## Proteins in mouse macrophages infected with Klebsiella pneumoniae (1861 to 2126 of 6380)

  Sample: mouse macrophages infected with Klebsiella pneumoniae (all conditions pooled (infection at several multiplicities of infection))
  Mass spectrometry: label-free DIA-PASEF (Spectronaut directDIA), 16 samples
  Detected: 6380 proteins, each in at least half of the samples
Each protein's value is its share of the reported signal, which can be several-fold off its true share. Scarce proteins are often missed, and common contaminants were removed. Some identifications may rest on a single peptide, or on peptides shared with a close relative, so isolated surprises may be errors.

| rank | gene name | protein name | organism | amount (ppm) | seen in |
| --- | --- | --- | --- | --- | --- |
| 1861 | Rae1 | mRNA export factor | Mus musculus | 58 | 16/16 |
| 1862 | Rpl22l1 | Ribosomal protein eL22-like 1 | Mus musculus | 58 | 16/16 |
| 1863 | Ssna1 | Microtubule nucleation factor SSNA1 | Mus musculus | 58 | 16/16 |
| 1864 | Gm21992 | RNA-binding protein 14 | Mus musculus | 58 | 16/16 |
| 1865 | Vti1b | Vesicle transport through interaction with t-SNAREs homolog 1B | Mus musculus | 58 | 16/16 |
| 1866 | Ythdf3 | YTH domain-containing family protein 3 | Mus musculus | 58 | 16/16 |
| 1867 | Dpp7 | Dipeptidyl peptidase 2 | Mus musculus | 58 | 16/16 |
| 1868 | Atp6v1g1 | V-type proton ATPase subunit G 1 | Mus musculus | 58 | 16/16 |
| 1869 | Lgals3bp | Lectin, galactoside-binding, soluble, 3 binding protein | Mus musculus | 58 | 16/16 |
| 1870 | Hibch | 3-hydroxyisobutyryl-CoA hydrolase, mitochondrial | Mus musculus | 58 | 16/16 |
| 1871 | Dhrs4 | Dehydrogenase/reductase SDR family member 4 | Mus musculus | 58 | 16/16 |
| 1872 | Ift22 | Intraflagellar transport protein 22 homolog | Mus musculus | 58 | 16/16 |
| 1873 | Aldh1l2 | Mitochondrial 10-formyltetrahydrofolate dehydrogenase | Mus musculus | 58 | 16/16 |
| 1874 | Ndrg3 | Protein NDRG3 | Mus musculus | 58 | 16/16 |
| 1875 | Dnajc13 | DnaJ heat shock protein family (Hsp40) member C13 | Mus musculus | 58 | 16/16 |
| 1876 | Suz12 | Polycomb protein Suz12 | Mus musculus | 58 | 16/16 |
| 1877 | Urod | Uroporphyrinogen decarboxylase | Mus musculus | 58 | 16/16 |
| 1878 | Ppme1 | Protein phosphatase methylesterase 1 | Mus musculus | 58 | 16/16 |
| 1879 | Pafah1b3 | Platelet-activating factor acetylhydrolase IB subunit alpha1 | Mus musculus | 58 | 16/16 |
| 1880 | Pole3 | DNA polymerase epsilon subunit 3 | Mus musculus | 58 | 16/16 |
| 1881 | Zranb2 | Zinc finger Ran-binding domain-containing protein 2 | Mus musculus | 57 | 16/16 |
| 1882 | Arl6ip5 | PRA1 family protein 3 | Mus musculus | 57 | 16/16 |
| 1883 | Npc1 | NPC intracellular cholesterol transporter 1 | Mus musculus | 57 | 16/16 |
| 1884 | Abcb6 | ATP-binding cassette sub-family B member 6 | Mus musculus | 57 | 16/16 |
| 1885 | Capn1 | Calpain-1 catalytic subunit | Mus musculus | 57 | 16/16 |
| 1886 | Rpf1 | Ribosome production factor 1 | Mus musculus | 57 | 16/16 |
| 1887 | Cops2 | COP9 signalosome complex subunit 2 | Mus musculus | 57 | 16/16 |
| 1888 | Cmc1 | COX assembly mitochondrial protein homolog | Mus musculus | 57 | 16/16 |
| 1889 | Man2b1 | Lysosomal alpha-mannosidase | Mus musculus | 57 | 16/16 |
| 1890 | Tomm40 | Mitochondrial import receptor subunit TOM40 homolog | Mus musculus | 57 | 16/16 |
| 1891 | Dglucy | D-glutamate cyclase, mitochondrial | Mus musculus | 57 | 16/16 |
| 1892 | Ebp | 3-beta-hydroxysteroid-Delta(8),Delta(7)-isomerase | Mus musculus | 57 | 16/16 |
| 1893 | Nt5dc2 | 5'-nucleotidase domain containing 2 | Mus musculus | 57 | 16/16 |
| 1894 | Xpo5 | Exportin-5 | Mus musculus | 57 | 16/16 |
| 1895 | Naxe | NAD(P)H-hydrate epimerase | Mus musculus | 57 | 16/16 |
| 1896 | Tpx2 | Targeting protein for Xklp2 | Mus musculus | 57 | 16/16 |
| 1897 | Sdcbp | Syntenin-1 | Mus musculus | 56 | 16/16 |
| 1898 | Nol6 | Nucleolar protein 6 | Mus musculus | 56 | 16/16 |
| 1899 | Galk2 | N-acetylgalactosamine kinase | Mus musculus | 56 | 16/16 |
| 1900 | Nudcd2 | NudC domain-containing protein 2 | Mus musculus | 56 | 16/16 |
| 1901 | Lancl1 | Glutathione S-transferase LANCL1 | Mus musculus | 56 | 16/16 |
| 1902 | Pck1 | Phosphoenolpyruvate carboxykinase, cytosolic [GTP] | Mus musculus | 56 | 16/16 |
| 1903 | Lsg1 | Large subunit GTPase 1 homolog | Mus musculus | 56 | 16/16 |
| 1904 | Sin3a | Paired amphipathic helix protein Sin3a | Mus musculus | 56 | 16/16 |
| 1905 | Dpf2 | Zinc finger protein ubi-d4 | Mus musculus | 56 | 16/16 |
| 1906 | Dera | Deoxyribose-phosphate aldolase | Mus musculus | 56 | 16/16 |
| 1907 | Dohh | Deoxyhypusine hydroxylase | Mus musculus | 56 | 16/16 |
| 1908 | Hip1 | Huntingtin-interacting protein 1 | Mus musculus | 56 | 16/16 |
| 1909 | Cep55 | Centrosomal protein of 55 kDa | Mus musculus | 56 | 16/16 |
| 1910 | Tecpr1 | Tectonin beta-propeller repeat-containing protein 1 | Mus musculus | 56 | 16/16 |
| 1911 | Nup85 | Nuclear pore complex protein Nup85 | Mus musculus | 56 | 16/16 |
| 1912 | Arfgap2 | ADP-ribosylation factor GTPase-activating protein 2 | Mus musculus | 56 | 16/16 |
| 1913 | Dcps | m7GpppX diphosphatase | Mus musculus | 56 | 16/16 |
| 1914 | Kctd12 | BTB/POZ domain-containing protein KCTD12 | Mus musculus | 56 | 16/16 |
| 1915 | Rpl36a | Large ribosomal subunit protein eL42 | Mus musculus | 56 | 16/16 |
| 1916 | Tmed7 | Transmembrane emp24 domain-containing protein 7 | Mus musculus | 56 | 16/16 |
| 1917 | Vav1 | Proto-oncogene vav | Mus musculus | 56 | 16/16 |
| 1918 | Acp6 | Lysophosphatidic acid phosphatase type 6 | Mus musculus | 56 | 16/16 |
| 1919 | Htt | Huntingtin | Mus musculus | 56 | 16/16 |
| 1920 | Sun2 | SUN domain-containing protein 2 | Mus musculus | 56 | 16/16 |
| 1921 | Polr1a | DNA-directed RNA polymerase I subunit RPA1 | Mus musculus | 56 | 16/16 |
| 1922 | Skic8 | Superkiller complex protein 8 | Mus musculus | 56 | 16/16 |
| 1923 | Eif2b2 | Translation initiation factor eIF2B subunit beta | Mus musculus | 56 | 16/16 |
| 1924 | Tmx2 | Thioredoxin-related transmembrane protein 2 | Mus musculus | 56 | 16/16 |
| 1925 | Gcc2 | GRIP and coiled-coil domain-containing protein 2 | Mus musculus | 55 | 16/16 |
| 1926 | Brd4 | Bromodomain-containing protein 4 | Mus musculus | 55 | 16/16 |
| 1927 | Rhob | Rho-related GTP-binding protein RhoB | Mus musculus | 55 | 16/16 |
| 1928 | Lamtor5 | Ragulator complex protein LAMTOR5 | Mus musculus | 55 | 16/16 |
| 1929 | Skic2 | Superkiller complex protein 2 | Mus musculus | 55 | 16/16 |
| 1930 | Ctse | Cathepsin E | Mus musculus | 55 | 16/16 |
| 1931 | Bms1 | BMS1 homolog, ribosome assembly protein (Yeast) | Mus musculus | 55 | 16/16 |
| 1932 | Rpp40 | Ribonuclease P protein subunit p40 | Mus musculus | 55 | 16/16 |
| 1933 | Ube3a | Ubiquitin-protein ligase E3A | Mus musculus | 55 | 16/16 |
| 1934 | Cul1 | Cullin-1 | Mus musculus | 55 | 16/16 |
| 1935 | Nubp2 | Cytosolic Fe-S cluster assembly factor NUBP2 | Mus musculus | 55 | 16/16 |
| 1936 | Kif11 | Kinesin-like protein KIF11 | Mus musculus | 55 | 16/16 |
| 1937 | Mindy1 | Ubiquitin carboxyl-terminal hydrolase MINDY-1 | Mus musculus | 55 | 16/16 |
| 1938 | Pds5a | Sister chromatid cohesion protein PDS5 homolog A | Mus musculus | 55 | 16/16 |
| 1939 | Ephx1 | Epoxide hydrolase 1 | Mus musculus | 55 | 16/16 |
| 1940 | Bcl7b | B-cell CLL/lymphoma 7 protein family member B | Mus musculus | 55 | 16/16 |
| 1941 | Fbxo22 | F-box only protein 22 | Mus musculus | 55 | 16/16 |
| 1942 | Fnbp1 | Formin-binding protein 1 | Mus musculus | 55 | 16/16 |
| 1943 | Map2k2 | Dual specificity mitogen-activated protein kinase kinase 2 | Mus musculus | 55 | 16/16 |
| 1944 | Rpp30 | Ribonuclease P protein subunit p30 | Mus musculus | 55 | 16/16 |
| 1945 | Czib | CXXC motif containing zinc binding protein | Mus musculus | 55 | 16/16 |
| 1946 | Utp20 | Small subunit processome component 20 homolog | Mus musculus | 55 | 16/16 |
| 1947 | Pdcd2 | Programmed cell death protein 2 | Mus musculus | 55 | 16/16 |
| 1948 | Srpra | Signal recognition particle receptor subunit alpha | Mus musculus | 55 | 16/16 |
| 1949 | Rasal3 | RAS protein activator like-3 | Mus musculus | 55 | 16/16 |
| 1950 | Erap1 | Endoplasmic reticulum aminopeptidase 1 | Mus musculus | 54 | 16/16 |
| 1951 | Ctdspl2 | CTD small phosphatase-like protein 2 | Mus musculus | 54 | 16/16 |
| 1952 | Plekha2 | Pleckstrin homology domain-containing family A member 2 | Mus musculus | 54 | 16/16 |
| 1953 | Tsg101 | Tumor susceptibility gene 101 protein | Mus musculus | 54 | 16/16 |
| 1954 | Ppp6r3 | Serine/threonine-protein phosphatase 6 regulatory subunit 3 | Mus musculus | 54 | 16/16 |
| 1955 | Thumpd3 | tRNA (guanine(6)-N(2))-methyltransferase THUMP3 | Mus musculus | 54 | 16/16 |
| 1956 | Msh2 | DNA mismatch repair protein Msh2 | Mus musculus | 54 | 16/16 |
| 1957 | Decr1 | 2,4-dienoyl-CoA reductase [(3E)-enoyl-CoA-producing], mitochondrial | Mus musculus | 54 | 16/16 |
| 1958 | Ctsk | Cathepsin K | Mus musculus | 54 | 16/16 |
| 1959 | Acot9 | Acyl-coenzyme A thioesterase 9, mitochondrial | Mus musculus | 54 | 16/16 |
| 1960 | Prim1 | DNA primase small subunit | Mus musculus | 54 | 16/16 |
| 1961 | Gmip | GEM-interacting protein | Mus musculus | 54 | 16/16 |
| 1962 | Nipsnap1 | Protein NipSnap homolog 1 | Mus musculus | 54 | 16/16 |
| 1963 | Trmt10c | tRNA methyltransferase 10 homolog C | Mus musculus | 54 | 16/16 |
| 1964 | Ciao2a | Cytosolic iron-sulfur assembly component 2A | Mus musculus | 54 | 16/16 |
| 1965 | Ddi2 | Protein DDI1 homolog 2 | Mus musculus | 54 | 16/16 |
| 1966 | Ppil1 | Peptidyl-prolyl cis-trans isomerase-like 1 | Mus musculus | 54 | 16/16 |
| 1967 | Rwdd4 | RWD domain-containing protein 4 | Mus musculus | 53 | 16/16 |
| 1968 | Msmo1 | Methylsterol monooxygenase 1 | Mus musculus | 53 | 16/16 |
| 1969 | Cog7 | Conserved oligomeric Golgi complex subunit 7 | Mus musculus | 53 | 16/16 |
| 1970 | Pdk3 | [Pyruvate dehydrogenase (acetyl-transferring)] kinase isozyme 3, mitochondrial | Mus musculus | 53 | 16/16 |
| 1971 | Polr2b | DNA-directed RNA polymerase II subunit RPB2 | Mus musculus | 53 | 16/16 |
| 1972 | Ube4b | Ubiquitin conjugation factor E4 B | Mus musculus | 53 | 16/16 |
| 1973 | Sec61a1 | Protein transport protein Sec61 subunit alpha isoform 1 | Mus musculus | 53 | 16/16 |
| 1974 | Myof | Myoferlin | Mus musculus | 53 | 16/16 |
| 1975 | Gapdhrt | Glyceraldehyde-3-phosphate dehydrogenase | Mus musculus | 53 | 16/16 |
| 1976 | Ctps2 | CTP synthase 2 | Mus musculus | 53 | 16/16 |
| 1977 | Dock10 | Dedicator of cytokinesis protein 10 | Mus musculus | 53 | 16/16 |
| 1978 | Ddx51 | ATP-dependent RNA helicase DDX51 | Mus musculus | 53 | 16/16 |
| 1979 | Cul5 | Cullin-5 | Mus musculus | 53 | 16/16 |
| 1980 | Camk2d | Calcium/calmodulin-dependent protein kinase type II subunit delta | Mus musculus | 53 | 16/16 |
| 1981 | Cdk9 | Cyclin-dependent kinase 9 | Mus musculus | 53 | 16/16 |
| 1982 | Sqor | Sulfide:quinone oxidoreductase, mitochondrial | Mus musculus | 53 | 16/16 |
| 1983 | Nisch | Nischarin | Mus musculus | 53 | 16/16 |
| 1984 | Rnf126 | E3 ubiquitin-protein ligase RNF126 | Mus musculus | 53 | 16/16 |
| 1985 | Rad50 | DNA repair protein RAD50 | Mus musculus | 53 | 16/16 |
| 1986 | Sh3bp1 | SH3 domain-binding protein 1 | Mus musculus | 53 | 16/16 |
| 1987 | Abi2 | Abl interactor 2 | Mus musculus | 53 | 16/16 |
| 1988 | Aamp | Angio-associated migratory cell protein | Mus musculus | 53 | 16/16 |
| 1989 | Clp1 | Polyribonucleotide 5'-hydroxyl-kinase Clp1 | Mus musculus | 53 | 16/16 |
| 1990 | P2rx4 | P2X purinoceptor 4 | Mus musculus | 53 | 16/16 |
| 1991 | Slc12a7 | Solute carrier family 12 member 7 | Mus musculus | 53 | 16/16 |
| 1992 | Pde12 | 2',5'-phosphodiesterase 12 | Mus musculus | 53 | 16/16 |
| 1993 | Rbms1 | RNA binding motif, single stranded interacting protein 1 | Mus musculus | 53 | 16/16 |
| 1994 | Mrpl39 | Large ribosomal subunit protein mL39 | Mus musculus | 53 | 16/16 |
| 1995 | Parvg | Gamma-parvin | Mus musculus | 53 | 16/16 |
| 1996 | Las1l | Ribosomal biogenesis protein LAS1L | Mus musculus | 53 | 16/16 |
| 1997 | Ndufb7 | NADH dehydrogenase [ubiquinone] 1 beta subcomplex subunit 7 | Mus musculus | 53 | 16/16 |
| 1998 | Agk | Acylglycerol kinase, mitochondrial | Mus musculus | 53 | 16/16 |
| 1999 | Cpne3 | Copine-3 | Mus musculus | 52 | 16/16 |
| 2000 | Tra2b | Transformer-2 protein homolog beta | Mus musculus | 52 | 16/16 |
| 2001 | Trim25 | E3 ubiquitin/ISG15 ligase TRIM25 | Mus musculus | 52 | 16/16 |
| 2002 | Ppp1r12a | Protein phosphatase 1 regulatory subunit 12A | Mus musculus | 52 | 16/16 |
| 2003 | H2-L | H-2 class I histocompatibility antigen, L-D alpha chain | Mus musculus | 52 | 16/16 |
| 2004 | Pin4 | Peptidyl-prolyl cis-trans isomerase NIMA-interacting 4 | Mus musculus | 52 | 16/16 |
| 2005 | Fdxr | NADPH:adrenodoxin oxidoreductase, mitochondrial | Mus musculus | 52 | 16/16 |
| 2006 | Chchd3 | MICOS complex subunit Mic19 | Mus musculus | 52 | 16/16 |
| 2007 | Arrdc1 | Arrestin domain-containing protein 1 | Mus musculus | 52 | 16/16 |
| 2008 | Fabp3 | Fatty acid-binding protein, heart | Mus musculus | 52 | 16/16 |
| 2009 | C4b | Complement C4-B | Mus musculus | 52 | 16/16 |
| 2010 | Dcxr | L-xylulose reductase | Mus musculus | 52 | 16/16 |
| 2011 | Dhodh | Dihydroorotate dehydrogenase (quinone), mitochondrial | Mus musculus | 52 | 16/16 |
| 2012 | Smarcd2 | SWI/SNF-related matrix-associated actin-dependent regulator of chromatin subfamily D member 2 | Mus musculus | 52 | 16/16 |
| 2013 | Wdr46 | WD repeat-containing protein 46 | Mus musculus | 52 | 16/16 |
| 2014 | Myo5a | Unconventional myosin-Va | Mus musculus | 52 | 16/16 |
| 2015 | Ist1 | IST1 homolog | Mus musculus | 52 | 16/16 |
| 2016 | Acsl5 | Long-chain-fatty-acid--CoA ligase 5 | Mus musculus | 52 | 16/16 |
| 2017 | Eral1 | GTPase Era, mitochondrial | Mus musculus | 52 | 16/16 |
| 2018 | Smndc1 | Survival of motor neuron-related-splicing factor 30 | Mus musculus | 52 | 16/16 |
| 2019 | Ago2 | Protein argonaute-2 | Mus musculus | 52 | 16/16 |
| 2020 | Ezr | Ezrin | Mus musculus | 52 | 16/16 |
| 2021 | Gatad2a | Transcriptional repressor p66 alpha | Mus musculus | 52 | 16/16 |
| 2022 | Nlrp4a | NACHT, LRR and PYD domains-containing protein 4A | Mus musculus | 52 | 15/16 |
| 2023 | Mre11 | Double-strand break repair protein MRE11 | Mus musculus | 52 | 16/16 |
| 2024 | Hint2 | Adenosine 5'-monophosphoramidase HINT2 | Mus musculus | 51 | 16/16 |
| 2025 | Cyb5r3 | NADH-cytochrome b5 reductase 3 | Mus musculus | 51 | 16/16 |
| 2026 | Btaf1 | B-TFIID TATA-box binding protein associated factor 1 | Mus musculus | 51 | 16/16 |
| 2027 | Pam16 | Mitochondrial import inner membrane translocase subunit TIM16 | Mus musculus | 51 | 16/16 |
| 2028 | Pmvk | Phosphomevalonate kinase | Mus musculus | 51 | 16/16 |
| 2029 | Ccdc93 | Coiled-coil domain-containing protein 93 | Mus musculus | 51 | 16/16 |
| 2030 | Cdk18 | Cyclin-dependent kinase 18 | Mus musculus | 51 | 16/16 |
| 2031 | Rnps1 | RNA-binding protein with serine-rich domain 1 | Mus musculus | 51 | 16/16 |
| 2032 | Grwd1 | Glutamate-rich WD repeat-containing protein 1 | Mus musculus | 51 | 16/16 |
| 2033 | Prkaa1 | 5'-AMP-activated protein kinase catalytic subunit alpha-1 | Mus musculus | 51 | 16/16 |
| 2034 | Eif2b1 | Translation initiation factor eIF2B subunit alpha | Mus musculus | 51 | 16/16 |
| 2035 | Ahctf1 | Protein ELYS | Mus musculus | 51 | 16/16 |
| 2036 | Stk24 | Serine/threonine-protein kinase 24 | Mus musculus | 51 | 16/16 |
| 2037 | Rps27 | Small ribosomal subunit protein eS27 | Mus musculus | 51 | 16/16 |
| 2038 | Eef1e1 | Eukaryotic translation elongation factor 1 epsilon-1 | Mus musculus | 51 | 16/16 |
| 2039 | Timm8b | Mitochondrial import inner membrane translocase subunit Tim8 B | Mus musculus | 51 | 16/16 |
| 2040 | Psmd12 | 26S proteasome non-ATPase regulatory subunit 12 | Mus musculus | 51 | 16/16 |
| 2041 | Babam2 | BRISC and BRCA1-A complex member 2 | Mus musculus | 51 | 16/16 |
| 2042 | Mrps30 | Large ribosomal subunit protein mL65 | Mus musculus | 51 | 16/16 |
| 2043 | Ncaph | Condensin complex subunit 2 | Mus musculus | 51 | 16/16 |
| 2044 | Rabgap1 | Rab GTPase-activating protein 1 | Mus musculus | 51 | 16/16 |
| 2045 | Ythdf1 | YTH domain-containing family protein 1 | Mus musculus | 51 | 16/16 |
| 2046 | Smarcb1 | SWI/SNF-related matrix-associated actin-dependent regulator of chromatin subfamily B member 1 | Mus musculus | 51 | 16/16 |
| 2047 | Snx4 | Sorting nexin-4 | Mus musculus | 51 | 16/16 |
| 2048 | Tfg | TFG protein | Mus musculus | 51 | 16/16 |
| 2049 | Jak1 | Tyrosine-protein kinase | Mus musculus | 50 | 16/16 |
| 2050 | Pfdn5 | Prefoldin subunit 5 | Mus musculus | 50 | 16/16 |
| 2051 | Hells | Lymphocyte-specific helicase | Mus musculus | 50 | 16/16 |
| 2052 | Wdr70 | WD repeat-containing protein 70 | Mus musculus | 50 | 16/16 |
| 2053 | Nedd4l | E3 ubiquitin-protein ligase NEDD4-like | Mus musculus | 50 | 16/16 |
| 2054 | Nek9 | Serine/threonine-protein kinase Nek9 | Mus musculus | 50 | 16/16 |
| 2055 | Gsk3b | Glycogen synthase kinase-3 beta | Mus musculus | 50 | 16/16 |
| 2056 | Necap2 | Adaptin ear-binding coat-associated protein 2 | Mus musculus | 50 | 16/16 |
| 2057 | Git2 | ARF GTPase-activating protein GIT2 | Mus musculus | 50 | 16/16 |
| 2058 | S100a13 | Protein S100-A13 | Mus musculus | 50 | 16/16 |
| 2059 | Wdfy1 | WD repeat and FYVE domain-containing protein 1 | Mus musculus | 50 | 16/16 |
| 2060 | Mrps24 | Small ribosomal subunit protein uS3m | Mus musculus | 50 | 16/16 |
| 2061 | Vps29 | Vacuolar protein sorting-associated protein 29 | Mus musculus | 50 | 16/16 |
| 2062 | Hectd1 | E3 ubiquitin-protein ligase | Mus musculus | 50 | 16/16 |
| 2063 | Nup58 | Nucleoporin p58/p45 | Mus musculus | 50 | 16/16 |
| 2064 | Myd88 | Myeloid differentiation primary response protein MyD88 | Mus musculus | 50 | 16/16 |
| 2065 | Mpst | 3-mercaptopyruvate sulfurtransferase | Mus musculus | 50 | 16/16 |
| 2066 | Pdcl | Phosducin-like protein | Mus musculus | 50 | 16/16 |
| 2067 | Ankzf1 | tRNA endonuclease ANKZF1 | Mus musculus | 50 | 16/16 |
| 2068 | Ddx49 | Probable ATP-dependent RNA helicase DDX49 | Mus musculus | 49 | 16/16 |
| 2069 | Rock1 | Rho-associated protein kinase 1 | Mus musculus | 49 | 16/16 |
| 2070 | Tm9sf4 | Transmembrane 9 superfamily member 4 | Mus musculus | 49 | 16/16 |
| 2071 | Gale | UDP-glucose 4-epimerase | Mus musculus | 49 | 16/16 |
| 2072 | Srp9 | Signal recognition particle 9 kDa protein | Mus musculus | 49 | 16/16 |
| 2073 | Fkbp5 | Peptidyl-prolyl cis-trans isomerase FKBP5 | Mus musculus | 49 | 16/16 |
| 2074 | Letm1 | Mitochondrial proton/calcium exchanger protein | Mus musculus | 49 | 16/16 |
| 2075 | Ahnak2 | AHNAK nucleoprotein 2 | Mus musculus | 49 | 16/16 |
| 2076 | Fcgr1 | High affinity immunoglobulin gamma Fc receptor I | Mus musculus | 49 | 16/16 |
| 2077 | Kdsr | 3-ketodihydrosphingosine reductase | Mus musculus | 49 | 16/16 |
| 2078 | Zeb2 | Zinc finger E-box-binding homeobox 2 | Mus musculus | 49 | 16/16 |
| 2079 | Dnmt3a | DNA (cytosine-5)-methyltransferase 3A | Mus musculus | 49 | 16/16 |
| 2080 | Naglu | Alpha-N-acetylglucosaminidase | Mus musculus | 49 | 16/16 |
| 2081 | Lamtor3 | Ragulator complex protein LAMTOR3 | Mus musculus | 49 | 16/16 |
| 2082 | Asrgl1 | Isoaspartyl peptidase/L-asparaginase | Mus musculus | 49 | 16/16 |
| 2083 | Nup107 | Nuclear pore complex protein Nup107 | Mus musculus | 49 | 16/16 |
| 2084 | Adrm1 | Proteasomal ubiquitin receptor ADRM1 | Mus musculus | 49 | 16/16 |
| 2085 | Utp15 | U3 small nucleolar RNA-associated protein 15 homolog | Mus musculus | 49 | 16/16 |
| 2086 | Add1 | Alpha-adducin | Mus musculus | 49 | 16/16 |
| 2087 | Ddx24 | ATP-dependent RNA helicase DDX24 | Mus musculus | 49 | 16/16 |
| 2088 | Isoc2a | Isochorismatase domain-containing protein 2A | Mus musculus | 49 | 16/16 |
| 2089 | Wdr48 | WD repeat-containing protein 48 | Mus musculus | 49 | 16/16 |
| 2090 | Ykt6 | Synaptobrevin homolog YKT6 | Mus musculus | 49 | 16/16 |
| 2091 | Smad2 | Mothers against decapentaplegic homolog 2 | Mus musculus | 49 | 16/16 |
| 2092 | Actr1a | Alpha-centractin | Mus musculus | 49 | 16/16 |
| 2093 | Rabggta | Geranylgeranyl transferase type-2 subunit alpha | Mus musculus | 49 | 16/16 |
| 2094 | Stat5a | Signal transducer and activator of transcription 5A | Mus musculus | 49 | 16/16 |
| 2095 | Arfgef2 | Brefeldin A-inhibited guanine nucleotide-exchange protein 2 | Mus musculus | 49 | 16/16 |
| 2096 | Pygl | Glycogen phosphorylase, liver form | Mus musculus | 49 | 16/16 |
| 2097 | Nenf | Neudesin | Mus musculus | 48 | 16/16 |
| 2098 | Fnta | Protein farnesyltransferase/geranylgeranyltransferase type-1 subunit alpha | Mus musculus | 48 | 16/16 |
| 2099 | Mgst1 | Microsomal glutathione S-transferase 1 | Mus musculus | 48 | 16/16 |
| 2100 | Skic3 | Superkiller complex protein 3 | Mus musculus | 48 | 16/16 |
| 2101 | Arih1 | E3 ubiquitin-protein ligase ARIH1 | Mus musculus | 48 | 16/16 |
| 2102 | Fam136a | Protein FAM136A | Mus musculus | 48 | 16/16 |
| 2103 | Mov10 | Putative helicase MOV-10 | Mus musculus | 48 | 16/16 |
| 2104 | Mthfsl | 5-formyltetrahydrofolate cyclo-ligase | Mus musculus | 48 | 16/16 |
| 2105 | Znf330 | Zinc finger protein 330 | Mus musculus | 48 | 16/16 |
| 2106 | Plk1 | Serine/threonine-protein kinase PLK1 | Mus musculus | 48 | 16/16 |
| 2107 | Ripk3 | Receptor-interacting serine/threonine-protein kinase 3 | Mus musculus | 48 | 16/16 |
| 2108 | Pgm2 | Phosphopentomutase | Mus musculus | 48 | 16/16 |
| 2109 | Bcas2 | Pre-mRNA-splicing factor SPF27 | Mus musculus | 48 | 16/16 |
| 2110 | Pus10 | tRNA pseudouridine synthase Pus10 | Mus musculus | 48 | 16/16 |
| 2111 | Emc4 | ER membrane protein complex subunit 4 | Mus musculus | 48 | 16/16 |
| 2112 | Ciapin1 | Anamorsin | Mus musculus | 48 | 16/16 |
| 2113 | hrpA | RNA helicase | Klebsiella pneumoniae | 48 | 16/16 |
| 2114 | Trmt1 | tRNA (guanine(26)-N(2))-dimethyltransferase | Mus musculus | 48 | 16/16 |
| 2115 | Dctn4 | Dynactin subunit 4 | Mus musculus | 48 | 16/16 |
| 2116 | Adnp | Activity-dependent neuroprotector homeobox protein | Mus musculus | 48 | 16/16 |
| 2117 | Nfs1 | Cysteine desulfurase | Mus musculus | 48 | 16/16 |
| 2118 | Ap3d1 | AP-3 complex subunit delta-1 | Mus musculus | 48 | 16/16 |
| 2119 | Uck2 | Uridine-cytidine kinase 2 | Mus musculus | 48 | 16/16 |
| 2120 | Glrx | Glutaredoxin-1 | Mus musculus | 48 | 16/16 |
| 2121 | Exoc3 | Exocyst complex component 3 | Mus musculus | 48 | 16/16 |
| 2122 | Cfap418 | Cilia- and flagella-associated protein 418 | Mus musculus | 48 | 16/16 |
| 2123 | Dnajb1 | DnaJ homolog subfamily B member 1 | Mus musculus | 48 | 16/16 |
| 2124 | Sec24b | SEC24 homolog B, COPII coat complex component | Mus musculus | 48 | 16/16 |
| 2125 | Gstp1 | Glutathione S-transferase P 1 | Mus musculus | 48 | 16/16 |
| 2126 | Mad1l1 | Mitotic spindle assembly checkpoint protein MAD1 | Mus musculus | 48 | 16/16 |